Small ribosomal subunit protein bS6 (rpsF), Escherichia coli

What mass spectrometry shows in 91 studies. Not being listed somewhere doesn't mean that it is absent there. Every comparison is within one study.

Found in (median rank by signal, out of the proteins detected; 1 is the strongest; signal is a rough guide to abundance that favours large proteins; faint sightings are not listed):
cultured cells (Escherichia coli with Escherichia virus T7)  #63 of 2700 (1 study)
cultured cells (Escherichia coli with Escherichia phage hildybeyeler)  #67 of 2400 (1 study)
cultured cells (Escherichia coli with Eggerthella lenta)  #58 of 1300 (1 study)
biofilm  #82 of 2100 (2 studies, 67 to 98)
adhered cells  #61 of 1000 (1 study)
cultured cells (Escherichia coli with Piromyces finnis)  #86 of 1600 (1 study)
cultured cells  #92 of 1600 (72 studies, middle half 52 to 140)
SNU-C5 cells (Homo sapiens with Escherichia coli)  #3300 of 9100 (1 study)

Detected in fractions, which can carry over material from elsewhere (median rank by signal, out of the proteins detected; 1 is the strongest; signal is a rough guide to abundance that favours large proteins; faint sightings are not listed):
cultured cells, soluble high molecular weight fraction  #11 of 1800 (1 study)
cultured cells, 30S ribosomal particles  #11 of 1000 (1 study)
cultured cells, 20S particles  #28 of 1100 (1 study)
cultured cells, ribosomes  #26 of 460 (2 studies, 23 to 30)
cultured cells, 40S particles  #50 of 1000 (1 study)
cultured cells, 50S ribosomal particles  #51 of 860 (1 study)
cultured cells, 50S ribosomal subunits  #45 of 560 (1 study)
cultured cells, OOPS interphase  #65 of 1100 (1 study)
cultured cells, Tris-soluble fraction  #68 of 830 (1 study)
colony biofilm, outer membrane and extracellular matrix  #61 of 610 (1 study)
cultured cells, insoluble fraction  #110 of 1900 (3 studies, 73 to 180)
cultured cells, extracellular vesicles  #80 of 660 (2 studies, 77 to 83)
cultured cells, soluble fraction  #160 of 2100 (1 study)
cultured cells, biomineralized gold nanoparticles  #53 of 230 (1 study)
cultured cells, protein aggregates  #180 of 2400 (1 study)
cultured cells, membrane vesicles, gradient fraction 2  #120 of 760 (1 study)
cultured cells, inclusion bodies  #200 of 1100 (1 study)
cultured cells, Tris/SDS-soluble fraction  #150 of 650 (1 study)
culture medium (Escherichia phage lambda with Escherichia coli)  #240 of 1500 (1 study)
cultured cells, membrane vesicles, gradient fraction 10  #220 of 1100 (1 study)
cultured cells, membranes  #260 of 1600 (2 studies, 80 to 440)
cultured cells, membrane vesicles  #300 of 1500 (1 study)
cultured cells, membrane vesicles, gradient fraction 11  #370 of 1900 (1 study)
cultured cells, membrane vesicles, gradient fraction 8  #410 of 2000 (1 study)
cultured cells, membrane vesicles, gradient fraction 7  #520 of 2000 (1 study)

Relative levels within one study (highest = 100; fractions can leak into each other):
fractions of cultured cells: membrane vesicles, gradient fraction 2 100, membrane vesicles, gradient fraction 10 59, membrane vesicles 57, membrane vesicles, gradient fraction 8 52, down to membrane vesicles, gradient fraction 4 26
fractions of cultured cells: Tris-soluble fraction 100, Tris/SDS-soluble fraction 41, Tris/Triton X-100-soluble fraction 18

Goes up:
Escherichia coli K-12 cells growing in LB | 90 min outgrowth vs stationary phase (0 min) | 2.6-fold (n=2)
Escherichia coli ATCC 25922 cells grown in LB to early stationary phase | corramycin (0.125x MIC) vs DMSO | 1.6-fold (n=4)
Escherichia coli cells grown in M9 minimal medium | strain LY177 vs strain BW25113, both in glucose | 1.6-fold (n=3)
human SNU-C5 colorectal cancer cells | EPEC-0 infection (2 h) vs uninfected | 28-fold (n=2)
human SNU-C5 colorectal cancer cells | EPEC-1 infection (2 h) vs uninfected | 150-fold (n=2)
human SNU-C5 colorectal cancer cells | EPEC-2 infection (2 h) vs uninfected | 120-fold (n=2)
human SNU-C5 colorectal cancer cells | EPEC-1 TirAA infection (2 h) vs uninfected | 180-fold (n=2)

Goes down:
Escherichia coli K-12 DH5α cells grown in M9LB medium | early stationary phase vs exponential phase | 1.3-fold (n=3)
OOPS interphase (protein-RNA adducts) from UV-cross-linked Escherichia coli K-12 DH5α cells grown in M9LB medium | exponential phase vs lag phase | 1.3-fold (n=3)
OOPS interphase (protein-RNA adducts) from UV-cross-linked Escherichia coli K-12 DH5α cells grown in M9LB medium | early stationary phase vs exponential phase | 1.4-fold (n=3)

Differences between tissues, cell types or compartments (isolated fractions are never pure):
Escherichia coli K-12 MG1655 cells grown in LB to early stationary phase | Tris/Triton X-100-soluble fraction vs Tris-soluble fraction | 3.8-fold lower (n=3)
Escherichia coli K-12 MG1655 cells grown in LB to early stationary phase | Tris/SDS-soluble fraction vs Tris-soluble fraction | 2-fold lower (n=3)
Escherichia coli cultured cells | outer membrane vesicles vs parent whole bacteria | 1.7-fold higher (n=3)